**Proteome of extracellular vesicles from solid cultures of Fusarium oxysporum f. sp. lycopersici (rows 1–221 of 1990)**

Fusarium oxysporum f. sp. lycopersici is a soil-borne fungus that causes wilt disease in tomato, and the vesicles it releases are thought to help it infect its host. Mycelium grown on cellophane-covered potato dextrose agar was soaked in cold PBS-EDTA to release vesicles. These were purified by ultracentrifugation followed by size-exclusion chromatography, then lysed and digested for label-free mass spectrometry.

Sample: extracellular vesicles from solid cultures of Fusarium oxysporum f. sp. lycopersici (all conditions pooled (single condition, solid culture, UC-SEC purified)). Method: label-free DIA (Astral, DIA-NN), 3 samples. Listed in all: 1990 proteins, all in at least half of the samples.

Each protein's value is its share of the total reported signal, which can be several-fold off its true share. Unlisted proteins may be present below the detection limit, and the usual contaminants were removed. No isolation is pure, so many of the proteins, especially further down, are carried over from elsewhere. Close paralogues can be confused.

| Gene | Protein name | Share (%) |
| --- | --- | --- |
| FOTG_08352 | Uncharacterized protein | 13 |
| FOTG_10535 | Acid phosphatase | 3.5 |
| FOTG_06397 | Amidase domain-containing protein | 2.5 |
| FOTG_11851 | Carboxypeptidase | 1.7 |
| FOTG_06109 | Yeast cell wall synthesis Kre9/Knh1-like N-terminal domain-containing protein | 1.7 |
| FOTG_14030 | Heme haloperoxidase family profile domain-containing protein | 1.6 |
| FOTG_13571 | Uncharacterized protein | 1.5 |
| FOTG_12535 | Choline dehydrogenase | 1.4 |
| FOTG_07418 | Histone H2B | 1.4 |
| FOTG_17023 | Carboxylic ester hydrolase | 1.2 |
| FOTG_09128 | Large ribosomal subunit protein eL28 | 1.2 |
| FOTG_05509 | Plasma membrane ATPase | 1.1 |
| FOTG_11712 | chitinase | 1 |
| FOTG_08358 | asparaginase | 0.98 |
| FOTG_02463 | 60S ribosomal protein L27-A | 0.97 |
| FOTG_10308 | Peptidase A1 domain-containing protein | 0.89 |
| FOTG_08485 | Peptide hydrolase | 0.84 |
| FOTG_08538 | 40S ribosomal protein S7 | 0.7 |
| FOTG_13305 | ribonuclease T2 | 0.69 |
| FOTG_02777 | Mitochondrial outer membrane protein porin | 0.63 |
| FOTG_05991 | Yeast cell wall synthesis Kre9/Knh1-like N-terminal domain-containing protein | 0.63 |
| FOTG_10106 | Cellulase | 0.59 |
| FOTG_01933 | Elongation factor 1-alpha | 0.57 |
| FOTG_10448 | Carboxypeptidase | 0.56 |
| FOTG_10608 | Peptidase S53 domain-containing protein | 0.53 |
| FOTG_03629 | Endonuclease/exonuclease/phosphatase domain-containing protein | 0.52 |
| FOTG_03162 | 60S ribosomal protein L10-A | 0.51 |
| FOTG_09637 | 3-carboxymuconate cyclase | 0.51 |
| FOTG_11548 | chitinase | 0.47 |
| FOTG_02728 | alpha-galactosidase | 0.46 |
| FOTG_03853 | 40S ribosomal protein S3 | 0.45 |
| FOTG_02319 | DUF7907 domain-containing protein | 0.44 |
| FOTG_08734 | 60S ribosomal protein L6 | 0.44 |
| FOTG_03577 | tyrosinase | 0.43 |
| FOTG_07416 | Histone H2A | 0.43 |
| FOTG_08510 | Copper acquisition factor BIM1-like domain-containing protein | 0.42 |
| FOTG_00350 | 50S ribosomal protein L4e | 0.42 |
| FOTG_01771 | 50S ribosomal protein L14e | 0.4 |
| FOTG_03163 | 60S ribosomal protein L30 | 0.39 |
| FOTG_02001 | 60S ribosomal protein L16 | 0.38 |
| FOTG_07044 | Ubiquitin-40S ribosomal protein S27a | 0.36 |
| FOTG_01658 | 60S ribosomal protein L8 | 0.36 |
| FOTG_17227 | Uncharacterized protein | 0.36 |
| FOTG_05398 | 60S ribosomal protein L20 | 0.34 |
| FOTG_10175 | 60S ribosomal protein L7 | 0.34 |
| FOTG_06834 | Vacuolar protease A | 0.33 |
| FOTG_03925 | Histone H4 | 0.32 |
| FOTG_13921 | Intradiol ring-cleavage dioxygenases domain-containing protein | 0.32 |
| FOTG_10668 | Probable glucan endo-1,3-beta-glucosidase eglC | 0.32 |
| FOTG_13270 | 3-phytase | 0.31 |
| FOTG_14957 | Tripeptidyl aminopeptidase | 0.3 |
| FOTG_00680 | Ribosomal protein | 0.3 |
| FOTG_06561 | 60S ribosomal protein L32 | 0.3 |
| FOTG_04339 | 40S ribosomal protein S6 | 0.3 |
| FOTG_13993 | Beta-xylanase | 0.29 |
| FOTG_14959 | Uncharacterized protein | 0.28 |
| FOTG_12204 | Phosphomutase PMU1 | 0.28 |
| FOTG_14211 | 60S ribosomal protein L27a | 0.28 |
| FOTG_01428 | 40S ribosomal protein S4 | 0.27 |
| FOTG_09904 | tRNA ligase | 0.27 |
| FOTG_05389 | FCP1 homology domain-containing protein | 0.27 |
| FOTG_02972 | Protein ecm33 | 0.27 |
| FOTG_07569 | 60S ribosomal protein L3 | 0.26 |
| FOTG_02441 | 40S ribosomal protein S25 | 0.26 |
| FOTG_08607 | Proteasome subunit alpha type | 0.24 |
| FOTG_03774 | Glucan endo-1,3-beta-glucosidase eglC | 0.24 |
| FOTG_08360 | Serine/threonine protein kinase | 0.24 |
| FOTG_02578 | Fungal lipase-like domain-containing protein | 0.23 |
| FOTG_10890 | Phospholipase C | 0.23 |
| FOTG_01760 | CFEM domain-containing protein | 0.22 |
| FOTG_07018 | Expansin-like EG45 domain-containing protein | 0.22 |
| FOTG_05839 | 60S ribosomal protein L33-A | 0.22 |
| FOTG_05792 | 60S ribosomal protein L36 | 0.22 |
| FOTG_04584 | PhoD-like phosphatase domain-containing protein | 0.22 |
| FOTG_13317 | DUF7029 domain-containing protein | 0.21 |
| FOTG_00709 | 40S ribosomal protein S18 | 0.21 |
| FOTG_12708 | Phosphorylcholine phosphatase | 0.21 |
| FOTG_06575 | 50S ribosomal protein L34e | 0.21 |
| FOTG_06317 | PH domain-containing protein | 0.21 |
| FOTG_09260 | 40S ribosomal protein S9 | 0.21 |
| FOTG_06604 | Allergen Asp f 4 | 0.21 |
| FOTG_01770 | Nascent polypeptide-associated complex subunit alpha | 0.21 |
| FOTG_00527 | 40S ribosomal protein S13 | 0.2 |
| FOTG_11654 | Aspergillopepsin-2 | 0.19 |
| FOTG_04336 | 40S ribosomal protein S8 | 0.19 |
| FOTG_05724 | PCI domain-containing protein | 0.19 |
| FOTG_15377 | FAD-binding PCMH-type domain-containing protein | 0.18 |
| FOTG_04512 | Peptidyl-prolyl cis-trans isomerase | 0.18 |
| FOTG_05806 | threonine--tRNA ligase | 0.18 |
| FOTG_09073 | Eukaryotic translation initiation factor 3 subunit L | 0.17 |
| RPS1 | Small ribosomal subunit protein eS1 | 0.17 |
| FOTG_01474 | 60S ribosomal protein L24 | 0.16 |
| RPS0 | Small ribosomal subunit protein uS2 | 0.16 |
| FOTG_07948 | Histone H3 | 0.16 |
| FOTG_03516 | Elongation factor 2 | 0.16 |
| FOTG_03968 | Cell division control protein 48 | 0.16 |
| FOTG_10042 | 60S ribosomal protein L17 | 0.16 |
| FOTG_11805 | Amidase domain-containing protein | 0.16 |
| FOTG_06139 | 40S ribosomal protein S15 | 0.15 |
| FOTG_02713 | Ribosomal protein L19 | 0.15 |
| FOTG_16162 | AB hydrolase-1 domain-containing protein | 0.15 |
| FOTG_02101 | 1,3-beta-glucanosyltransferase | 0.15 |
| FOTG_06472 | Cell wall protein PhiA | 0.15 |
| FOTG_06759 | 40S ribosomal protein S23 | 0.15 |
| FOTG_03848 | Protein phosphatase 2 (Formerly 2A), regulatory subunit A | 0.15 |
| FOTG_13932 | Peptidase A1 domain-containing protein | 0.15 |
| FOTG_01102 | aspartyl aminopeptidase | 0.15 |
| FOTG_14198 | Peptidase M14 carboxypeptidase A domain-containing protein | 0.15 |
| FOTG_02424 | ATP citrate synthase | 0.14 |
| FOTG_05931 | Murein transglycosylase | 0.14 |
| FOTG_06560 | 40S ribosomal protein S16 | 0.14 |
| FOTG_10156 | AB hydrolase-1 domain-containing protein | 0.14 |
| FOTG_03005 | Chitin synthase | 0.14 |
| FOTG_14629 | Amine oxidase domain-containing protein | 0.14 |
| FOTG_05692 | 60S ribosomal protein L9-B | 0.14 |
| FOTG_12106 | Beta-fructofuranosidase | 0.14 |
| FOTG_04342 | Vacuolar proton pump subunit B | 0.14 |
| FOTG_03632 | Endoplasmic reticulum chaperone BiP | 0.13 |
| INT6 | Eukaryotic translation initiation factor 3 subunit E | 0.13 |
| FOTG_06610 | Elongation factor 3 | 0.13 |
| FOTG_08220 | Major facilitator superfamily (MFS) profile domain-containing protein | 0.13 |
| FOTG_12993 | GH16 domain-containing protein | 0.13 |
| FOTG_05988 | UTP--glucose-1-phosphate uridylyltransferase | 0.13 |
| FOTG_00917 | 40S ribosomal protein S22 | 0.13 |
| FOTG_04170 | Methionyl-tRNA synthetase | 0.13 |
| FOTG_08410 | Expansin-like EG45 domain-containing protein | 0.12 |
| FOTG_02967 | 50S ribosomal protein L22e | 0.12 |
| FOTG_14962 | Sialidase-1 | 0.12 |
| FOTG_17174 | Beta-cyclopiazonate dehydrogenase | 0.12 |
| FOTG_03503 | Phosphatidylglycerol/phosphatidylinositol transfer protein | 0.12 |
| FOTG_10177 | 40S ribosomal protein S14 | 0.12 |
| FOTG_02310 | Vacuolar aminopeptidase 1 | 0.12 |
| FOTG_03752 | J domain-containing protein | 0.12 |
| FOTG_12067 | endo-polygalacturonase | 0.12 |
| FOTG_14958 | Uncharacterized protein | 0.12 |
| FOTG_03386 | Fatty acid synthase subunit alpha | 0.12 |
| FOTG_09416 | Hydroxymethylglutaryl-CoA synthase | 0.12 |
| FOTG_00362 | Glutamate dehydrogenase | 0.12 |
| FOTG_15593 | Cell wall protein PhiA | 0.12 |
| FOTG_01901 | 60S ribosomal protein L13 | 0.12 |
| FOTG_09447 | Glycosidase | 0.11 |
| FOTG_04925 | Cupin type-1 domain-containing protein | 0.11 |
| FOTG_05646 | 6-phosphogluconate dehydrogenase, decarboxylating | 0.11 |
| FOTG_08740 | 60S ribosomal protein L35 | 0.11 |
| FOTG_11567 | endo-polygalacturonase | 0.11 |
| FOTG_04391 | 40S ribosomal protein S11 | 0.11 |
| FOTG_11024 | 26S proteasome regulatory subunit N12 | 0.11 |
| FOTG_03385 | Fatty acid synthase subunit beta, fungi type | 0.11 |
| FOTG_07045 | 40S ribosomal protein S26 | 0.11 |
| FOTG_12487 | Glycosidase | 0.11 |
| FOTG_04046 | sphingolipid C(9)-methyltransferase | 0.1 |
| FOTG_03384 | Fatty acid synthase subunit beta, fungi type | 0.1 |
| FOTG_15741 | Hypersensitive response-inducing protein | 0.1 |
| FOTG_00812 | Proteasome subunit beta | 0.098 |
| FOTG_15517 | Minor extracellular protease vpr | 0.098 |
| FOTG_06102 | S-adenosylmethionine synthase | 0.098 |
| FOTG_04679 | peptidylprolyl isomerase | 0.098 |
| FOTG_06291 | Hsp70-like protein | 0.098 |
| FOTG_08097 | Proteasome subunit alpha type | 0.097 |
| FOTG_01476 | Nascent polypeptide-associated complex subunit beta | 0.097 |
| FOTG_05425 | 50S ribosomal protein L31e | 0.095 |
| FOTG_11067 | MFS transporter, AGZA family, xanthine/uracil permease | 0.093 |
| FOTG_10990 | Carbohydrate-binding domain-containing protein | 0.093 |
| FOTG_02704 | 50S ribosomal protein L18e | 0.093 |
| FOTG_04379 | ATP-dependent bile acid permease | 0.092 |
| FOTG_14151 | Extracellular serine carboxypeptidase | 0.092 |
| FOTG_00770 | protein-synthesizing GTPase | 0.092 |
| FOTG_01420 | Probable endonuclease LCL3 | 0.091 |
| FOTG_11326 | WSC domain-containing protein | 0.091 |
| FOTG_06083 | Uncharacterized protein | 0.09 |
| FOTG_07306 | AP-1 complex subunit mu-1 | 0.09 |
| FOTG_11003 | Trehalose 6-phosphate synthase | 0.089 |
| FOTG_14342 | chitinase | 0.088 |
| FOTG_06152 | Structure-specific recognition protein 1 | 0.088 |
| FOTG_13842 | GH16 domain-containing protein | 0.088 |
| FOTG_06917 | 60S ribosomal protein | 0.088 |
| FOTG_04813 | Hsp10-like protein | 0.088 |
| FOTG_09665 | nitrilase | 0.087 |
| FOTG_07621 | Heat shock protein 60, mitochondrial | 0.086 |
| FOTG_17849 | PA14 domain-containing protein | 0.086 |
| FOTG_05537 | Minor allergen Alt a 7 | 0.085 |
| FOTG_11173 | FAS1 domain-containing protein | 0.085 |
| FOTG_11956 | Protein disulfide-isomerase | 0.085 |
| FOTG_13560 | Glucoamylase | 0.085 |
| FOTG_02422 | ATP citrate synthase | 0.084 |
| FOTG_11899 | Amidase domain-containing protein | 0.084 |
| FOTG_00364 | Vacuolar protein sorting-associated protein 1 | 0.083 |
| FOTG_06246 | Asl1-like glycosyl hydrolase catalytic domain-containing protein | 0.083 |
| FOTG_00672 | 60S ribosomal protein L2 | 0.083 |
| FOTG_00160 | Apple domain-containing protein | 0.082 |
| FOTG_08581 | Rhodanese domain-containing protein | 0.081 |
| FOTG_02815 | Translation initiation factor 2 subunit 2 | 0.081 |
| FOTG_01444 | Malate synthase | 0.081 |
| FOTG_00295 | Actin beta/gamma 1 | 0.081 |
| FOTG_04076 | Clathrin heavy chain | 0.079 |
| FOTG_05795 | Tyrosine 3-monooxygenase/tryptophan 5-monooxygenase activation protein | 0.079 |
| FOTG_00490 | Pyruvate carboxylase | 0.079 |
| FOTG_03566 | Tubulin beta chain | 0.078 |
| FOTG_02708 | Guanine nucleotide-binding protein subunit beta-like protein | 0.077 |
| FOTG_06122 | Acid phosphatase | 0.076 |
| FOTG_05184 | Flotillin | 0.076 |
| FOTG_11714 | Purple acid phosphatase | 0.074 |
| FOTG_00176 | Protein YOP1 | 0.074 |
| FOTG_04545 | 60S ribosomal protein L23 | 0.074 |
| FOTG_07454 | Protein transport protein SEC24 | 0.073 |
| FOTG_08083 | GTP-binding protein rhoA | 0.073 |
| FOTG_01746 | AMP-dependent synthetase/ligase domain-containing protein | 0.073 |
| FOTG_00012 | Pyruvate kinase | 0.072 |
| FOTG_05845 | Beta-hexosaminidase | 0.072 |
| FOTG_05615 | 60S ribosomal protein L11 | 0.072 |
| FOTG_14157 | N4-(Beta-N-acetylglucosaminyl)-L-asparaginase | 0.071 |
| FOTG_13307 | Large-conductance mechanosensitive channel | 0.071 |
| FOTG_02500 | Small nuclear ribonucleoprotein Sm D3 | 0.07 |
| FOTG_05424 | RGS domain-containing protein | 0.07 |
| FOTG_01329 | Major facilitator superfamily (MFS) profile domain-containing protein | 0.069 |
| FOTG_12537 | Heme haloperoxidase family profile domain-containing protein | 0.069 |
| FOTG_06963 | Cytochrome c | 0.069 |
| FOTG_14546 | Inorganic pyrophosphatase | 0.069 |
| FOTG_09261 | 50S ribosomal protein L21e | 0.069 |
| FOTG_09116 | 50S ribosomal protein L23Ae | 0.069 |
| FOTG_10949 | Phosphate:H+ symporter | 0.068 |

Secreted hydrolases and cell-wall-remodelling proteins lead the list, including acid phosphatase, two carboxypeptidases and other peptidases, two chitinases, a cellulase, an endo-1,3-beta-glucanase and Kre9/Knh1-like cell wall synthesis proteins. The plasma membrane ATPase ranks highly, in keeping with membrane-bound vesicles. Many ribosomal proteins, histones and elongation factor 1-alpha also rank near the top; these may be vesicle cargo or may come from co-isolated intracellular material released during harvest.